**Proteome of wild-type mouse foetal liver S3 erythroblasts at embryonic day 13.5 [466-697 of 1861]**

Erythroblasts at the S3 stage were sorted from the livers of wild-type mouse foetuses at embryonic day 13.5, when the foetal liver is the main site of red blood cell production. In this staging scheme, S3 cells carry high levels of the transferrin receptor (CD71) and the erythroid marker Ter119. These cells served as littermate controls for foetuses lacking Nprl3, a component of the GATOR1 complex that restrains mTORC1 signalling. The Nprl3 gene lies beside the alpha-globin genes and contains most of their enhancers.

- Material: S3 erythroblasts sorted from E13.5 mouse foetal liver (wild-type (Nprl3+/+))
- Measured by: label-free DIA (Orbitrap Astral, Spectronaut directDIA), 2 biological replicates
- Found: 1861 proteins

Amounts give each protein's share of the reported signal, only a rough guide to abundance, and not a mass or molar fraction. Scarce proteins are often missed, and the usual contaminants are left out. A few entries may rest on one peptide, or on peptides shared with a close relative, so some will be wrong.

- Mapre1 (Microtubule-associated protein RP/EB family member 1) — 0.024%
- Upf1 (Regulator of nonsense transcripts 1) — 0.023%
- Sf3b2 (Splicing factor 3B subunit 2) — 0.023%
- Rps24 (Small ribosomal subunit protein eS24) — 0.023%
- Lum (Lumican) — 0.023%
- Ptma (Prothymosin alpha) — 0.023%
- Glo1 (Lactoylglutathione lyase) — 0.023%
- Rsl1d1 (Ribosomal L1 domain-containing protein 1) — 0.022%
- Ssb (Lupus La protein homolog) — 0.022%
- Btf3 (Transcription factor BTF3) — 0.022%
- Dnaja2 (DnaJ homolog subfamily A member 2) — 0.022%
- Nup93 (Nuclear pore complex protein Nup93) — 0.022%
- Rap1a (Ras-related protein Rap-1A) — 0.022%
- Sars1 (Serine--tRNA ligase, cytoplasmic) — 0.022%
- Serinc3 (Serine incorporator 3) — 0.022%
- Etf1 (Eukaryotic peptide chain release factor subunit 1) — 0.021%
- Etfb (Electron transfer flavoprotein subunit beta) — 0.021%
- Psmc1 (26S proteasome regulatory subunit 4) — 0.021%
- Myl12b (Myosin regulatory light chain 12B) — 0.021%
- Gspt1 (Eukaryotic peptide chain release factor GTP-binding subunit ERF3A) — 0.021%
- Itih3 (Inter-alpha-trypsin inhibitor heavy chain H3) — 0.021%
- Srm (Spermidine synthase) — 0.021%
- Dazap1 (DAZ-associated protein 1) — 0.021%
- Snrpd2 (Small nuclear ribonucleoprotein Sm D2) — 0.021%
- Psmc3 (26S proteasome regulatory subunit 6A) — 0.021%
- Psmd1 (26S proteasome non-ATPase regulatory subunit 1) — 0.021%
- Anxa7 (Annexin A7) — 0.021%
- Gclm (Glutamate--cysteine ligase regulatory subunit) — 0.021%
- Fau (Ubiquitin-like FUBI-ribosomal protein eS30 fusion protein) — 0.021%
- Smc1a (Structural maintenance of chromosomes protein 1A) — 0.021%
- H2bc21 (Histone H2B type 2-E) — 0.021%
- Mat2a (S-adenosylmethionine synthase isoform type-2) — 0.021%
- Acin1 (Apoptotic chromatin condensation inducer in the nucleus) — 0.021%
- Napa (Alpha-soluble NSF attachment protein) — 0.021%
- Tpt1 (Translationally-controlled tumor protein) — 0.021%
- Hnrnph1 (Heterogeneous nuclear ribonucleoprotein H) — 0.02%
- Sec61a1 (Protein transport protein Sec61 subunit alpha isoform 1) — 0.02%
- U2surp (U2 snRNP-associated SURP motif-containing protein) — 0.02%
- Acp1 (Low molecular weight phosphotyrosine protein phosphatase) — 0.02%
- Serpinf1 (Pigment epithelium-derived factor) — 0.02%
- Eftud2 (116 kDa U5 small nuclear ribonucleoprotein component) — 0.02%
- Park7 (Parkinson disease protein 7 homolog) — 0.02%
- Fbll1 (RNA 2'-O-methyltransferase FBLL1) — 0.02%
- H2bc26/H2bu2 (Histone H2B type 3-B) — 0.02%
- Tmed2 (Transmembrane emp24 domain-containing protein 2) — 0.02%
- Thbs1 (Thrombospondin-1) — 0.02%
- Arpp19 (cAMP-regulated phosphoprotein 19) — 0.02%
- Pycr2 (Pyrroline-5-carboxylate reductase 2) — 0.02%
- Cyc1 (Cytochrome c1, heme protein, mitochondrial) — 0.02%
- Snrpa1 (U2 small nuclear ribonucleoprotein A') — 0.019%
- Hprt1 (Hypoxanthine-guanine phosphoribosyltransferase) — 0.019%
- Pdha1 (Pyruvate dehydrogenase E1 component subunit alpha, somatic form, mitochondrial) — 0.019%
- Ehd1 (EH domain-containing protein 1) — 0.019%
- Mtco2 (Cytochrome c oxidase subunit 2) — 0.019%
- Psmd4 (26S proteasome non-ATPase regulatory subunit 4) — 0.019%
- Psmc4 (26S proteasome regulatory subunit 6B) — 0.019%
- Psmd6 (26S proteasome non-ATPase regulatory subunit 6) — 0.019%
- Ddx19a (ATP-dependent RNA helicase DDX19A) — 0.019%
- Tgm2 (Protein-glutamine gamma-glutamyltransferase 2) — 0.019%
- Fh (Fumarate hydratase, mitochondrial) — 0.019%
- Rps21 (Small ribosomal subunit protein eS21) — 0.019%
- Rpa1 (Replication protein A 70 kDa DNA-binding subunit) — 0.019%
- Baz1b (Tyrosine-protein kinase BAZ1B) — 0.019%
- Farsa (Phenylalanine--tRNA ligase alpha subunit) — 0.019%
- Ppp1ca (Serine/threonine-protein phosphatase PP1-alpha catalytic subunit) — 0.019%
- Dnajc8 (DnaJ homolog subfamily C member 8) — 0.019%
- Pgd (6-phosphogluconate dehydrogenase, decarboxylating) — 0.019%
- Igf2bp1 (Insulin-like growth factor 2 mRNA-binding protein 1) — 0.019%
- Prps1 (Ribose-phosphate pyrophosphokinase 1) — 0.019%
- Ywhab (14-3-3 protein beta/alpha) — 0.019%
- Ddost (Dolichyl-diphosphooligosaccharide--protein glycosyltransferase 48 kDa subunit) — 0.019%
- Eif3f (Eukaryotic translation initiation factor 3 subunit F) — 0.019%
- Rps26 (Small ribosomal subunit protein eS26) — 0.018%
- Rpl37a (Large ribosomal subunit protein eL43) — 0.018%
- Snu13 (NHP2-like protein 1) — 0.018%
- Hmgb2 (High mobility group protein B2) — 0.018%
- Atp2b4 (Plasma membrane calcium-transporting ATPase 4) — 0.018%
- Adrm1 (Proteasomal ubiquitin receptor ADRM1) — 0.018%
- Gnb2 (Guanine nucleotide-binding protein G(I)/G(S)/G(T) subunit beta-2) — 0.018%
- Nt5c3a (Cytosolic 5'-nucleotidase 3A) — 0.018%
- Nup210 (Nuclear pore membrane glycoprotein 210) — 0.018%
- Tcof1 (Treacle protein) — 0.018%
- Uros (Uroporphyrinogen-III synthase) — 0.018%
- Ube2v1 (Ubiquitin-conjugating enzyme E2 variant 1) — 0.018%
- Afg2a/Katnal2 (ATPase family gene 2 protein homolog A) — 0.018%
- Ndufa4 (Cytochrome c oxidase subunit NDUFA4) — 0.018%
- Tagln2 (Transgelin-2) — 0.018%
- Stt3a (Dolichyl-diphosphooligosaccharide--protein glycosyltransferase subunit STT3A) — 0.018%
- Khdrbs1 (KH domain-containing, RNA-binding, signal transduction-associated protein 1) — 0.018%
- Fn1 (Fibronectin) — 0.018%
- Snrnp200 (U5 small nuclear ribonucleoprotein 200 kDa helicase) — 0.018%
- Zc3hav1 (Zinc finger CCCH-type antiviral protein 1) — 0.018%
- Tars1 (Threonine--tRNA ligase 1, cytoplasmic) — 0.017%
- Matr3 (Matrin-3) — 0.017%
- Dlat (Dihydrolipoyllysine-residue acetyltransferase component of pyruvate dehydrogenase complex, mitochondrial) — 0.017%
- Pnp (Purine nucleoside phosphorylase) — 0.017%
- Cycs (Cytochrome c, somatic) — 0.017%
- Tuba4a (Tubulin alpha-4A chain) — 0.017%
- Kpna2 (Importin subunit alpha-1) — 0.017%
- Stoml2 (Stomatin-like protein 2, mitochondrial) — 0.017%
- Rbm22 (Pre-mRNA-splicing factor RBM22) — 0.017%
- Mdh1 (Malate dehydrogenase, cytoplasmic) — 0.017%
- Vdac3 (Non-selective voltage-gated ion channel VDAC3) — 0.017%
- Dnajb1 (DnaJ homolog subfamily B member 1) — 0.017%
- Capn1 (Calpain-1 catalytic subunit) — 0.017%
- Aimp1 (Aminoacyl tRNA synthase complex-interacting multifunctional protein 1) — 0.017%
- Lonp1 (Lon protease homolog, mitochondrial) — 0.017%
- Rbm14 (RNA-binding protein 14) — 0.017%
- Slc2a1 (Solute carrier family 2, facilitated glucose transporter member 1) — 0.017%
- Tcea1 (Transcription elongation factor A protein 1) — 0.017%
- Mbnl1 (Muscleblind-like protein 1) — 0.017%
- Hmgn2 (Non-histone chromosomal protein HMG-17) — 0.017%
- Atp5f1e (ATP synthase F(1) complex subunit epsilon, mitochondrial) — 0.017%
- Fus (RNA-binding protein FUS) — 0.016%
- Plec (Plectin) — 0.016%
- Serping1 (Plasma protease C1 inhibitor) — 0.016%
- U2af2 (Splicing factor U2AF 65 kDa subunit) — 0.016%
- Mta2 (Metastasis-associated protein MTA2) — 0.016%
- Ncapd2 (Condensin complex subunit 1) — 0.016%
- U2af1 (Splicing factor U2AF 35 kDa subunit) — 0.016%
- Gpx4 (Phospholipid hydroperoxide glutathione peroxidase GPX4) — 0.016%
- St13 (Hsc70-interacting protein) — 0.016%
- Clta (Clathrin light chain A) — 0.016%
- Nsfl1c (NSFL1 cofactor p47) — 0.016%
- Api5 (Apoptosis inhibitor 5) — 0.016%
- Psmd8 (26S proteasome non-ATPase regulatory subunit 8) — 0.016%
- Atp6v1b2 (V-type proton ATPase subunit B, brain isoform) — 0.016%
- Ncapg (E9Non-SMC condensin I complex, subunit G) — 0.016%
- Ppm1g (Protein phosphatase 1G) — 0.016%
- Ppib (Peptidyl-prolyl cis-trans isomerase B) — 0.016%
- Acta2/Actg2/Actc1/… (Actin, aortic smooth muscle) — 0.016%
- Cbx5 (Chromobox protein homolog 5) — 0.015%
- Csde1 (Cold shock domain-containing protein E1) — 0.015%
- Pdia6 (Protein disulfide-isomerase A6) — 0.015%
- Sbds (Ribosome maturation protein SBDS) — 0.015%
- Ube2k (Ubiquitin-conjugating enzyme E2 K) — 0.015%
- Srrt (Serrate RNA effector molecule homolog) — 0.015%
- Nek10 (Serine/threonine-protein kinase Nek10) — 0.015%
- Nmt1 (Glycylpeptide N-tetradecanoyltransferase 1) — 0.015%
- Ak2 (Adenylate kinase 2, mitochondrial) — 0.015%
- Psma4 (Proteasome subunit alpha type-4) — 0.015%
- Slc16a1 (Monocarboxylate transporter 1) — 0.015%
- Cd47 (Leukocyte surface antigen CD47) — 0.015%
- Fbl (rRNA 2'-O-methyltransferase fibrillarin) — 0.015%
- Dync1h1 (Cytoplasmic dynein 1 heavy chain 1) — 0.015%
- Vrk1 (Serine/threonine-protein kinase VRK1) — 0.015%
- Rps10 (Small ribosomal subunit protein eS10) — 0.015%
- Rfc4 (Replication factor C subunit 4) — 0.015%
- Nedd4 (E3 ubiquitin-protein ligase NEDD4) — 0.015%
- Dkc1 (H/ACA ribonucleoprotein complex subunit DKC1) — 0.014%
- Vps35 (Vacuolar protein sorting-associated protein 35) — 0.014%
- Pebp1 (Phosphatidylethanolamine-binding protein 1) — 0.014%
- Hmgb3 (High mobility group protein B3) — 0.014%
- Gstp1 (Glutathione S-transferase P 1) — 0.014%
- Clic4 (Chloride intracellular channel protein 4) — 0.014%
- Slc29a1 (Equilibrative nucleoside transporter 1) — 0.014%
- Grb10 (Growth factor receptor-bound protein 10) — 0.014%
- Esd (S-formylglutathione hydrolase) — 0.014%
- Oat (Ornithine aminotransferase, mitochondrial) — 0.014%
- Qars1 (Glutamine--tRNA ligase) — 0.014%
- Tpd52l2 (Tumor protein D54) — 0.014%
- Psat1 (Phosphoserine aminotransferase) — 0.014%
- Thrap3 (Thyroid hormone receptor-associated protein 3) — 0.014%
- Ssr1 (Translocon-associated protein subunit alpha) — 0.014%
- Rbm39 (RNA-binding protein 39) — 0.014%
- Psma3 (Proteasome subunit alpha type-3) — 0.014%
- Capzb (F-actin-capping protein subunit beta) — 0.014%
- Pgam1 (Phosphoglycerate mutase 1) — 0.014%
- Adsl (Adenylosuccinate lyase) — 0.014%
- Rps17 (Small ribosomal subunit protein eS17) — 0.014%
- Phf5a (PHD finger-like domain-containing protein 5A) — 0.014%
- Ttll12 (Tubulin--tyrosine ligase-like protein 12) — 0.014%
- Pdap1 (28 kDa heat- and acid-stable phosphoprotein) — 0.014%
- Ezr (Ezrin) — 0.014%
- Mtarc2 (Mitochondrial amidoxime reducing component 2) — 0.013%
- Pds5a (Sister chromatid cohesion protein PDS5 homolog A) — 0.013%
- Dhfr (Dihydrofolate reductase) — 0.013%
- Capza1 (F-actin-capping protein subunit alpha-1) — 0.013%
- Rab8b (Ras-related protein Rab-8B) — 0.013%
- Timm50 (Mitochondrial import inner membrane translocase subunit TIM50) — 0.013%
- Aldh2 (Aldehyde dehydrogenase, mitochondrial) — 0.013%
- Gapvd1 (GTPase-activating protein and VPS9 domain-containing protein 1) — 0.013%
- Blmh (Bleomycin hydrolase) — 0.013%
- Magoh (Protein mago nashi homolog) — 0.013%
- Ilf2 (Interleukin enhancer-binding factor 2) — 0.013%
- Psmb1 (Proteasome subunit beta type-1) — 0.013%
- Sap18 (Histone deacetylase complex subunit SAP18) — 0.013%
- Mapk1 (Mitogen-activated protein kinase 1) — 0.013%
- Isyna1 (Inositol-3-phosphate synthase 1) — 0.013%
- Steap3 (Metalloreductase STEAP3) — 0.013%
- Srsf4 (Serine/arginine-rich splicing factor 4) — 0.013%
- Fis1 (Mitochondrial fission 1 protein) — 0.013%
- Ddx27 (Probable ATP-dependent RNA helicase DDX27) — 0.013%
- Taf15 (Q8TAF15 RNA polymerase II, TATA box binding protein (TBP)-associated factor) — 0.013%
- Tmx1 (Thioredoxin-related transmembrane protein 1) — 0.013%
- Bag2 (BAG family molecular chaperone regulator 2) — 0.013%
- Sf3b6 (Splicing factor 3B subunit 6) — 0.013%
- Sdhb (Succinate dehydrogenase [ubiquinone] iron-sulfur subunit, mitochondrial) — 0.013%
- Plg (Plasminogen) — 0.013%
- Pdhb (Pyruvate dehydrogenase E1 component subunit beta, mitochondrial) — 0.013%
- Slc25a4 (ADP/ATP translocase 1) — 0.013%
- Psma2 (Proteasome subunit alpha type-2) — 0.013%
- Mtrex (Exosome RNA helicase MTR4) — 0.013%
- Ganab (Neutral alpha-glucosidase AB) — 0.013%
- Rab18 (Ras-related protein Rab-18) — 0.012%
- Prpf6 (Pre-mRNA-processing factor 6) — 0.012%
- Psmd7 (26S proteasome non-ATPase regulatory subunit 7) — 0.012%
- Bub3 (Mitotic checkpoint protein BUB3) — 0.012%
- Gpi (Glucose-6-phosphate isomerase) — 0.012%
- Sri (Sorcin) — 0.012%
- Acadvl (Very long-chain specific acyl-CoA dehydrogenase, mitochondrial) — 0.012%
- Srsf7 (Serine/arginine-rich splicing factor 7) — 0.012%
- Septin8 (Septin-8) — 0.012%
- Cltb (Clathrin light chain B) — 0.012%
- Dstn (Destrin) — 0.012%
- Septin7 (Septin-7) — 0.012%
- Gtpbp4 (GTP-binding protein 4) — 0.012%
- Psmd12 (26S proteasome non-ATPase regulatory subunit 12) — 0.012%
- Gcn1 (Stalled ribosome sensor GCN1) — 0.012%
- Ube2l3 (Ubiquitin-conjugating enzyme E2 L3) — 0.012%
- Snx5 (Sorting nexin-5) — 0.012%
- Lyar (Cell growth-regulating nucleolar protein) — 0.012%
- Adam10 (Disintegrin and metalloproteinase domain-containing protein 10) — 0.012%
- Arf3/Arf1 (ADP-ribosylation factor 3) — 0.012%
- Gmps (GMP synthase [glutamine-hydrolyzing]) — 0.012%
- Rab14 (Ras-related protein Rab-14) — 0.012%
- Clic1 (Chloride intracellular channel protein 1) — 0.012%
- Hcfc1 (Host cell factor 1) — 0.012%
- Ube2d3 (Ubiquitin-conjugating enzyme E2 D3) — 0.012%
- Bud13 (BUD13 homolog) — 0.012%
- Ddx18 (ATP-dependent RNA helicase DDX18) — 0.012%
- Atp8b4 (A2Phospholipid-transporting ATPase) — 0.012%